WBP1L – WW domain binding protein 1-like, Homo sapiens [Q9NX94]

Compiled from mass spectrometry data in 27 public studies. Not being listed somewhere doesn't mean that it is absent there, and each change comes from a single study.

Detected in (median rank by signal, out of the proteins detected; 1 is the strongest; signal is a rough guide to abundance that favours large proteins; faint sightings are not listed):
urinary bladder — #790 of 1600 (1 study)
skeletal muscle fibers — #1600 of 3200 (1 study)
iPSC-derived retinal pigment epithelium — #4800 of 7600 (1 study)

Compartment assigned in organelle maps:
plasma membrane — iNeurons

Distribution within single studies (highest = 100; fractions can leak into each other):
BT-549 cells 100, HCC1187 cells 32, MCF7 cells 31, LCC2 cells 29, down to SK-BR-3 cells 16
T47D cells 100, MDA-MB-157 cells 85, HCC1143 cells 67, MCF7 cells 66, down to BT-20 cells 41
COG-LL-394h cells 100, COG-LL-355h cells 67, KARPAS-45 cells 45, MHH-CALL-4 cells 35, down to Kasumi-10 cells 8

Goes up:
human A375 melanoma cells | gemcitabine (20 nM, 24 h) vs untreated | 2x (n=3)
human ASC/TERT1 adipose-derived mesenchymal stem cells carrying an empty vector | osteogenic induction for 14 days vs growth medium (day 0), mock control cells | 2.8x (n=3)
cultured human cells (FamB set) | Torin plus ATR inhibitor vs Torin alone | 1.5x (n=4)
cultured human cells | FBL knockdown vs scrambled control, 96 h | 1.3x (n=3)
lysosomes purified from human HEK293T cells | LYSET knockout vs wild type | 5.4x (n=3)
human HT-1080 fibrosarcoma cells | elesclomol with CuCl2 vs vehicle (DMSO) | 1.7x (n=3)
human HT-1080 fibrosarcoma cells | RSL3 vs vehicle (DMSO) | 1.6x (n=3)
human Huh7 hepatoma cells | 10 mM FAC vs untreated | 2.8x (n=4)
human Huh7 hepatoma cells | 10 mM FAC with copper vs untreated | 2.8x (n=4)
lysosomes isolated by Lyso-IP from human K562 CRISPRi cells (total lysosomal extract) | MYLIP knockdown vs non-targeting control | 1.8x (n=3)
lysosomes isolated by Lyso-IP from human K562 CRISPRi cells (total lysosomal extract) | ATP6V1E1 knockdown vs non-targeting control | 2x (n=3)
human OCI-Ly18 diffuse large B cell lymphoma cells | DOT1L inhibitor plus EZH2 inhibitor vs DMSO | 1.7x (n=4)
in vitro differentiated human SGBS adipocytes | 10 µM TBBPS vs DMSO (8 days) | 1.9x (n=4)
human SH-SY5Y neuroblastoma cells | differentiation for 10 days vs undifferentiated, wild type | 2.6x (n=3)
human SU-DHL-6 diffuse large B cell lymphoma cells | DOT1L inhibitor plus EZH2 inhibitor vs DMSO | 1.8x (n=4)

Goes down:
human ALL-SIL T-cell acute lymphoblastic leukemia cells | triciribine (6 h) vs DMSO (6 h) | 1.4x (n=4)
NP-40-insoluble fraction of human IMR90 lung fibroblasts | replicative senescent vs proliferative, both ATP-supplemented | 1.7x (n=4)
proliferative early-passage human IMR90 lung fibroblasts | Inflachromene (5 days) vs untreated | 1.9x (n=3)
human JMSU1 bladder cancer cells | erdafitinib-resistant vs parental | 1.9x (n=3)
human U2OS cells | Bardoxolone vs DMSO | 1.8x (n=4)

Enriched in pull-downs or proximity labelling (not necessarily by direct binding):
immunoprecipitates from human U2OS cells | MCL1 pull-down vs control IgG, in control siRNA cells | quantified only in MCL1 IP, control siRNA (n=3)
immunoprecipitates from human U2OS cells | MCL1 pull-down vs control IgG, in HUWE1 siRNA cells | quantified only in MCL1 IP, HUWE1 knockdown (n=3)

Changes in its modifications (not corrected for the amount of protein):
S158 phosphorylation (Q9NX94): human RPE-1 retinal pigment epithelial cells | kinase-dead DYRK1A(K188R)-SFB vs wild-type DYRK1A-SFB overexpression | 1.5x lower (n=4)
S159 phosphorylation (Q9NX94): human RPE1 epithelial cells | DYRK1B-SFB overexpression (doxycycline, 36 h) vs DYRK1B control line | 1.3x lower (n=2)
S167 phosphorylation (Q9NX94): washed blood platelets from healthy adult volunteers | CRP-XL (10 µg/ml, 5 min) vs resting | 2.2x lower (n=5)
S168 phosphorylation (Q9NX94): washed blood platelets from healthy adult volunteers | CRP-XL (10 µg/ml, 5 min) vs resting | 1.7x lower (n=5)
S173 phosphorylation (Q9NX94): washed blood platelets from healthy adult volunteers | CRP-XL (10 µg/ml, 5 min) vs resting | 1.5x higher (n=5)
S173 phosphorylation (Q9NX94): human DLD-1 cells | 10% serum (10 min) vs untreated | 2.7x higher (n=4)
S173 phosphorylation (Q9NX94): human HaCaT cells | 10% serum (10 min) vs untreated | 1.9x higher (n=4)
S228 phosphorylation (Q9NX94): human NCI-H358 lung cancer cells | MRTX1257 (24 h) vs DMSO | 1.7x higher (n=4)
S228 phosphorylation (Q9NX94): human MIA PaCa-2 pancreatic cancer cells | MRTX1257 (24 h) vs DMSO | 1.4x higher (n=4)